# tatB Sec-independent protein translocase protein TatB, Escherichia coli

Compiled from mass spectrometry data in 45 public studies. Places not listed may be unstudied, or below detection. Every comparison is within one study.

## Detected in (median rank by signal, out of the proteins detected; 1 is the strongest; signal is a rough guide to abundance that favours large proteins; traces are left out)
* cultured cells (Escherichia coli with Escherichia virus T7)	no. 970 of 2700 (1 study)
* biofilm	no. 1100 of 2100 (2 studies, 950 to 1200)
* cultured cells	no. 1100 of 2000 (33 studies, middle half 920 to 1300)
* cultured cells (Escherichia coli with Escherichia phage hildybeyeler)	no. 1400 of 2400 (1 study)

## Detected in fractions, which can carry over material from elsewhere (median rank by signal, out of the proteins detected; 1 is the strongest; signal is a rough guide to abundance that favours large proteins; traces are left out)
* cultured cells, Tris/Triton X-100-soluble fraction	no. 160 of 820 (1 study)
* cultured cells, membrane vesicles, gradient fraction 6	no. 300 of 2000 (1 study)
* cultured cells, membranes	no. 310 of 1600 (2 studies, 260 to 350)
* cultured cells, membrane vesicles, gradient fraction 7	no. 360 of 2000 (1 study)
* cultured cells, insoluble fraction	no. 370 of 1900 (1 study)
* cultured cells, membrane vesicles, gradient fraction 5	no. 520 of 2000 (1 study)
* cultured cells, membrane vesicles, gradient fraction 8	no. 550 of 2000 (1 study)

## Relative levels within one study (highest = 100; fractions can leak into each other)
* fractions of cultured cells: Tris/Triton X-100-soluble fraction 100

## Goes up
* 90 min outgrowth vs stationary phase (0 min) — Escherichia coli K-12 cells growing in LB — 10× (n=2)
* sdsR deletion vs wild type — Escherichia coli K-12 MG1655 cells grown in Gutnick minimal medium and nitrogen-starved for 24 h — 2× (n=3)
* hfq deletion vs wild type — Escherichia coli K-12 MG1655 cells grown in Gutnick minimal medium and nitrogen-starved for 24 h — 2.4× (n=3)
* 5x rnpA49 amplification vs rnpA49 parent, both at 30 C — Escherichia coli K-12 MG1655 cultures — 1.4× (n=2)
* 5x rnpA49 amplification vs rnpA49 parent, both at 40 C — Escherichia coli K-12 MG1655 cultures — 1.5× (n=2)
* corramycin (0.125x MIC) vs DMSO — Escherichia coli ATCC 25922 cells grown in LB to early stationary phase — 1.7× (n=4)
* EPEC-1 infection (2 h) vs uninfected — human SNU-C5 colorectal cancer cells — 11× (n=2)
* EPEC-2 infection (2 h) vs uninfected — human SNU-C5 colorectal cancer cells — 9.1× (n=2)
* EPEC-1 TirAA infection (2 h) vs uninfected — human SNU-C5 colorectal cancer cells — 14× (n=2)

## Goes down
* periplasmic hGH production (OmpA signal peptide) vs empty vector — Escherichia coli W3110 Δrha cells carrying a rhamnose-inducible expression vector, grown in LB — 1.6× (n=3)

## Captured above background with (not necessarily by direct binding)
* DXPS-ABP 1 adduct pull-down vs biotin control — pull-downs from Escherichia coli MG1655 lysate with immobilized DXPS-ABP 1 adducts — quantified only in DXPS bait (n=3, technical repeats)

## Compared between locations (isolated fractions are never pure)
* Tris/Triton X-100-soluble fraction vs Tris-soluble fraction — Escherichia coli K-12 MG1655 cells grown in LB to early stationary phase — quantified only in Triton-soluble (n=3)